== 3-Hydroxytridecanoic acid ==

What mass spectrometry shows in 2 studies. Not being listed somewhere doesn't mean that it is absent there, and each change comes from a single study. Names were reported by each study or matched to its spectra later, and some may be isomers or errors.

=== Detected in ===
- heart (Mus musculus): 1 study
- feces (microbial community with Homo sapiens): 1 study

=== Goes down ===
- stool of people with primary Clostridioides difficile infection | week 4 vs week 1 after diagnosis | 2× (n=36)